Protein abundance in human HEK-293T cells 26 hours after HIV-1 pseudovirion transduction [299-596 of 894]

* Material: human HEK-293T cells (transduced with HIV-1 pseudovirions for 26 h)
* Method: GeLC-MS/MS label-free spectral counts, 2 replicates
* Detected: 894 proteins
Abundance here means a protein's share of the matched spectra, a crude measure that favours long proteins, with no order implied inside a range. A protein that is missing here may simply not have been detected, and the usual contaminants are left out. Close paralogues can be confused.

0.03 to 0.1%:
Symbol	Description
ACACA	Acetyl-CoA carboxylase 1
ACIN1	Apoptotic chromatin condensation inducer in the nucleus
ACO2	Aconitate hydratase, mitochondrial
ACTC1	Actin, alpha cardiac muscle 1
ACTN1	Alpha-actinin-1
ACTR3	Actin-related protein 3
ADSS2	Adenylosuccinate synthetase isozyme 2
AIFM1	Apoptosis-inducing factor 1, mitochondrial
AIMP1	Aminoacyl tRNA synthase complex-interacting multifunctional protein 1
AIP	AH receptor-interacting protein
AK1	Adenylate kinase isoenzyme 1
AMY1A/AMY1B/AMY1C	Alpha-amylase 1A
ANP32A	Acidic leucine-rich nuclear phosphoprotein 32 family member A
ANP32B	Acidic leucine-rich nuclear phosphoprotein 32 family member B
ANP32E	Acidic leucine-rich nuclear phosphoprotein 32 family member E
AP3D1	AP-3 complex subunit delta-1
APEX1	DNA repair nuclease/redox regulator APEX1
API5	Apoptosis inhibitor 5
ARPC3	Actin-related protein 2/3 complex subunit 3
ATP5PO	ATP synthase peripheral stalk subunit OSCP, mitochondrial
BAX	Apoptosis regulator BAX
BCAP31	B-cell receptor-associated protein 31
BCLAF1	Bcl-2-associated transcription factor 1
CALM1/CALM2/CALM3	Calmodulin-1
CAND1	Cullin-associated NEDD8-dissociated protein 1
CAPRIN1	Caprin-1
CBR1	Carbonyl reductase [NADPH] 1
CBS	Cystathionine beta-synthase
CCAR2	Cell cycle and apoptosis regulator protein 2
CDC42	Cell division control protein 42 homolog
CHD4	Chromodomain-helicase-DNA-binding protein 4
CHTOP	Chromatin target of PRMT1 protein
CKAP4	Cytoskeleton-associated protein 4
CNPY2	Protein canopy homolog 2
CORO1C	Coronin-1C
COX4I1	Cytochrome c oxidase subunit 4 isoform 1, mitochondrial
CS	Citrate synthase, mitochondrial
CSDE1	Cold shock domain-containing protein E1
CTNNA1	Catenin alpha-1
DBN1	Drebrin
DCTN1	Dynactin subunit 1
DCTN2	Dynactin subunit 2
DHX15	ATP-dependent RNA helicase DHX15
DKC1	H/ACA ribonucleoprotein complex subunit DKC1
DLD	Dihydrolipoyl dehydrogenase, mitochondrial
DNAJA1	DnaJ homolog subfamily A member 1
DNAJC7	DnaJ homolog subfamily C member 7
DSP	Desmoplakin
EFTUD2	116 kDa U5 small nuclear ribonucleoprotein component
EIF1AX/EIF1AY	Eukaryotic translation initiation factor 1A, X-chromosomal
EIF2S1	Eukaryotic translation initiation factor 2 subunit 1
EIF3D	Eukaryotic translation initiation factor 3 subunit D
EIF3G	Eukaryotic translation initiation factor 3 subunit G
EIF3H	Eukaryotic translation initiation factor 3 subunit H
EIF4B	Eukaryotic translation initiation factor 4B
EIF4G2	Eukaryotic translation initiation factor 4 gamma 2
EIF4H	Eukaryotic translation initiation factor 4H
EIF5B	Eukaryotic translation initiation factor 5B
EIF6	Eukaryotic translation initiation factor 6
ELAVL1	ELAV-like protein 1
EMD	Emerin
ETFA	Electron transfer flavoprotein subunit alpha, mitochondrial
EXOSC6	Exosome complex component MTR3
FARSA	Phenylalanine--tRNA ligase alpha subunit
FBL	rRNA 2'-O-methyltransferase fibrillarin
FEN1	Flap endonuclease 1
FH	Fumarate hydratase, mitochondrial
FKBP3	Peptidyl-prolyl cis-trans isomerase FKBP3
GADD45GIP1	Large ribosomal subunit protein mL64
GARS1	Glycine--tRNA ligase
GART	Trifunctional purine biosynthetic protein adenosine-3
GATD3	Glutamine amidotransferase-like class 1 domain-containing protein 3, mitochondrial
GDI2	Rab GDP dissociation inhibitor beta
GIGYF2	GRB10-interacting GYF protein 2
GLUD1	Glutamate dehydrogenase 1, mitochondrial
GLUL	Glutamine synthetase
GOT1	Aspartate aminotransferase, cytoplasmic
GPT2	Alanine aminotransferase 2
GRPEL1	GrpE protein homolog 1, mitochondrial
H1-10	Histone H1.10
H1-3	Histone H1.3
H2AC4/H2AC25	Histone H2A type 1-B/E
H2BC17	Histone H2B type 1-O
HARS1	Histidine--tRNA ligase, cytoplasmic
HDGF	Hepatoma-derived growth factor
HDLBP	Vigilin
HINT1	Adenosine 5'-monophosphoramidase HINT1
HMGB3	High mobility group protein B3
HNRNPF	Heterogeneous nuclear ribonucleoprotein F
HNRNPH3	Heterogeneous nuclear ribonucleoprotein H3
HSPA4L	Heat shock 70 kDa protein 4L
HSPE1	10 kDa heat shock protein, mitochondrial
HUWE1	E3 ubiquitin-protein ligase HUWE1
IPO5	Importin-5
IPO7	Importin-7
IRS4	Insulin receptor substrate 4
KARS1	Lysine--tRNA ligase
KCTD12	BTB/POZ domain-containing protein KCTD12
KRT18	Keratin, type I cytoskeletal 18
KRT8	Keratin, type II cytoskeletal 8
LARP1	La-related protein 1
LMNA	Prelamin-A/C
LMNB1	Lamin-B1
LRPPRC	Leucine-rich PPR motif-containing protein, mitochondrial
LRRC47	Leucine-rich repeat-containing protein 47
LUC7L3	Luc7-like protein 3
MACROH2A1	Core histone macro-H2A.1
MAPRE1	Microtubule-associated protein RP/EB family member 1
MARS1	Methionine--tRNA ligase, cytoplasmic
MCM2	DNA replication licensing factor MCM2
MCM6	DNA replication licensing factor MCM6
MCM7	DNA replication licensing factor MCM7
MDH1	Malate dehydrogenase, cytoplasmic
MIA3	Transport and Golgi organization protein 1 homolog
MPST	3-mercaptopyruvate sulfurtransferase
MSN	Moesin
NACA	Nascent polypeptide-associated complex subunit alpha, muscle-specific form
NAP1L1	Nucleosome assembly protein 1-like 1
NAP1L4	Nucleosome assembly protein 1-like 4
NDUFAF2	NADH dehydrogenase [ubiquinone] 1 alpha subcomplex assembly factor 2
NHP2	H/ACA ribonucleoprotein complex subunit 2
NOP56	Nucleolar protein 56
NSFL1C	NSFL1 cofactor p47
NTPCR	Cancer-related nucleoside-triphosphatase
NUDT21	Cleavage and polyadenylation specificity factor subunit 5
NUP93	Nuclear pore complex protein Nup93
PABPN1	Polyadenylate-binding protein 2
PAFAH1B3	Platelet-activating factor acetylhydrolase IB subunit alpha1
PDHA1	Pyruvate dehydrogenase E1 component subunit alpha, somatic form, mitochondrial
PEBP1	Phosphatidylethanolamine-binding protein 1
PES1	Pescadillo homolog
PGD	6-phosphogluconate dehydrogenase, decarboxylating
PHB2	Prohibitin-2
PIN1	Peptidyl-prolyl cis-trans isomerase NIMA-interacting 1
PITPNB	Phosphatidylinositol transfer protein beta isoform
POLDIP3	Polymerase delta-interacting protein 3
PPA1	Inorganic pyrophosphatase
PPIB	Peptidyl-prolyl cis-trans isomerase B
PPIL1	Peptidyl-prolyl cis-trans isomerase-like 1
PPM1G	Protein phosphatase 1G
PPP2CA	Serine/threonine-protein phosphatase 2A catalytic subunit alpha isoform
PRDX3	Thioredoxin-dependent peroxide reductase, mitochondrial
PRDX5	Peroxiredoxin-5, mitochondrial
PRMT5	Protein arginine N-methyltransferase 5
PRPF19	Pre-mRNA-processing factor 19
PSAT1	Phosphoserine aminotransferase
PSMA2	Proteasome subunit alpha type-2
PSMA3	Proteasome subunit alpha type-3
PSMA7	Proteasome subunit alpha type-7
PSMB6	Proteasome subunit beta type-6
PSMC2	26S proteasome regulatory subunit 7
PSMC3	26S proteasome regulatory subunit 6A
PSMC4	26S proteasome regulatory subunit 6B
PSMC6	26S proteasome regulatory subunit 10B
PSMD4	26S proteasome non-ATPase regulatory subunit 4
PSMD6	26S proteasome non-ATPase regulatory subunit 6
PSPC1	Paraspeckle component 1
PUF60	Poly(U)-binding-splicing factor PUF60
QKI	KH domain-containing RNA-binding protein QKI
RAC1	Ras-related C3 botulinum toxin substrate 1
RACK1	Small ribosomal subunit protein RACK1
RAD50	DNA repair protein RAD50
RANBP2	E3 SUMO-protein ligase RanBP2
RANGAP1	Ran GTPase-activating protein 1
RAP1B	Ras-related protein Rap-1b
RBBP4	Histone-binding protein RBBP4
RBM14	RNA-binding protein 14
RBM3	RNA-binding protein 3
RBM39	RNA-binding protein 39
RBM8A	RNA-binding protein 8A
RCC2	Protein RCC2
RDX	Radixin
RNH1	Ribonuclease inhibitor
RPL18A	Large ribosomal subunit protein eL20
RPL22	Large ribosomal subunit protein eL22
RPL27	Large ribosomal subunit protein eL27
RPL30	Large ribosomal subunit protein eL30
RPL35A	Large ribosomal subunit protein eL33
RPL37	Large ribosomal subunit protein eL37
RPL9	Large ribosomal subunit protein uL6
RPLP2	Large ribosomal subunit protein P2
RPRD1A	Regulation of nuclear pre-mRNA domain-containing protein 1A
RPS13	Small ribosomal subunit protein uS15
RPS21	Small ribosomal subunit protein eS21
RPS23	Small ribosomal subunit protein uS12
RPS25	Small ribosomal subunit protein eS25
RPS26	Small ribosomal subunit protein eS26
RPS9	Small ribosomal subunit protein uS4
RRP1	Ribosomal RNA processing protein 1 homolog A
RRS1	Ribosome biogenesis regulatory protein homolog
RSL1D1	Ribosomal L1 domain-containing protein 1
RUVBL1	RuvB-like 1
SAFB	Scaffold attachment factor B1
SARNP	SAP domain-containing ribonucleoprotein
SARS1	Serine--tRNA ligase, cytoplasmic
SCAMP3	Secretory carrier-associated membrane protein 3
SEC22B	Vesicle-trafficking protein SEC22b
SEPTIN11	Septin-11
SF1	Splicing factor 1
SF3A3	Splicing factor 3A subunit 3
SFXN1	Sideroflexin-1
SGTA	Small glutamine-rich tetratricopeptide repeat-containing protein alpha
SHMT2	Serine hydroxymethyltransferase, mitochondrial
SLC1A5	Neutral amino acid transporter B(0)
SLC25A6	ADP/ATP translocase 3
SLC3A2	Amino acid transporter heavy chain SLC3A2
SMARCA5	SWI/SNF-related matrix-associated actin-dependent regulator of chromatin subfamily A member 5
SMC2	Structural maintenance of chromosomes protein 2
SMC3	Structural maintenance of chromosomes protein 3
SMC4	Structural maintenance of chromosomes protein 4
SNRNP70	U1 small nuclear ribonucleoprotein 70 kDa
SNRPA	U1 small nuclear ribonucleoprotein A
SNRPA1	U2 small nuclear ribonucleoprotein A'
SNRPB/SNRPN	Small nuclear ribonucleoprotein-associated proteins B and B'
SNRPD2	Small nuclear ribonucleoprotein Sm D2
SNRPD3	Small nuclear ribonucleoprotein Sm D3
SPTBN2	Spectrin beta chain, non-erythrocytic 2
SRP14	Signal recognition particle 14 kDa protein
SRSF10	Serine/arginine-rich splicing factor 10
SRSF6	Serine/arginine-rich splicing factor 6
SSB	Lupus La protein
STOML2	Stomatin-like protein 2, mitochondrial
STRAP	Serine-threonine kinase receptor-associated protein
SUB1	Activated RNA polymerase II transcriptional coactivator p15
SUGT1	Protein SGT1 homolog
SUPT16H	FACT complex subunit SPT16
SUPT6H	Transcription elongation factor SPT6
TARDBP	TAR DNA-binding protein 43
TARS1	Threonine--tRNA ligase 1, cytoplasmic
TBCA	Tubulin-specific chaperone A
TBCB	Tubulin-folding cofactor B
TCERG1	Transcription elongation regulator 1
TCOF1	Treacle protein
TFAM	Transcription factor A, mitochondrial
TFRC	Transferrin receptor protein 1
THRAP3	Thyroid hormone receptor-associated protein 3
TIMM44	Mitochondrial import inner membrane translocase subunit TIM44
TMPO	Lamina-associated polypeptide 2, isoform alpha
TOMM34	Mitochondrial import receptor subunit TOM34
TOP1	DNA topoisomerase 1
TPM4	Tropomyosin alpha-4 chain
TRAP1	Heat shock protein 75 kDa, mitochondrial
TTN	Titin
TUFM	Elongation factor Tu, mitochondrial
TXNDC5	Thioredoxin domain-containing protein 5
U2AF2	Splicing factor U2AF 65 kDa subunit
UBA2	SUMO-activating enzyme subunit 2
UBE2N	Ubiquitin-conjugating enzyme E2 N
UBE2V1	Ubiquitin-conjugating enzyme E2 variant 1
UBE2V2	Ubiquitin-conjugating enzyme E2 variant 2
UCHL3	Ubiquitin carboxyl-terminal hydrolase isozyme L3
USP5	Ubiquitin carboxyl-terminal hydrolase 5
UTRN	Utrophin
VAPB	Vesicle-associated membrane protein-associated protein B/C
VARS1	Valine--tRNA ligase
VAT1	Synaptic vesicle membrane protein VAT-1 homolog
VBP1	Prefoldin subunit 3
WARS1	Tryptophan--tRNA ligase, cytoplasmic
XRN2	5'-3' exoribonuclease 2
YWHAG	14-3-3 protein gamma
YWHAH	14-3-3 protein eta
ZC3HAV1	Zinc finger CCCH-type antiviral protein 1
ZNF326	DBIRD complex subunit ZNF326

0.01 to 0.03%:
Gene	Name
ADSL	Adenylosuccinate lyase
ALDH9A1	4-trimethylaminobutyraldehyde dehydrogenase
ANXA6	Annexin A6
CAP1	Adenylyl cyclase-associated protein 1
COPS8	COP9 signalosome complex subunit 8
COX5A	Cytochrome c oxidase subunit 5A, mitochondrial
COX5B	Cytochrome c oxidase subunit 5B, mitochondrial
CPSF7	Cleavage and polyadenylation specificity factor subunit 7
DDX27	Probable ATP-dependent RNA helicase DDX27
DLST	Dihydrolipoyllysine-residue succinyltransferase component of 2-oxoglutarate dehydrogenase complex, mitochondrial
DNAJC8	DnaJ homolog subfamily C member 8
DSTN	Destrin
FAF2	FAS-associated factor 2
GMPS	GMP synthase [glutamine-hydrolyzing]
GRHPR	Glyoxylate reductase/hydroxypyruvate reductase
HNRNPUL1	Heterogeneous nuclear ribonucleoprotein U-like protein 1
HNRNPUL2	Heterogeneous nuclear ribonucleoprotein U-like protein 2
IK	Protein Red
KPNA2	Importin subunit alpha-1
LRP1	Prolow-density lipoprotein receptor-related protein 1
MAT2A	S-adenosylmethionine synthase isoform type-2
NUP153	Nuclear pore complex protein Nup153
PRPF3	U4/U6 small nuclear ribonucleoprotein Prp3
RAB1A	Ras-related protein Rab-1A
RPN1	Dolichyl-diphosphooligosaccharide--protein glycosyltransferase subunit 1
RPS29	Small ribosomal subunit protein uS14
SKP1	S-phase kinase-associated protein 1
SNRPGP15/SNRPG	Putative small nuclear ribonucleoprotein G-like protein 15
SNX2	Sorting nexin-2
SRPRB	Signal recognition particle receptor subunit beta
SRRT	Serrate RNA effector molecule homolog
SRSF7	Serine/arginine-rich splicing factor 7
TRA2B	Transformer-2 protein homolog beta
TRMT112	Multifunctional methyltransferase subunit TRM112-like protein
ZPR1	Zinc finger protein ZPR1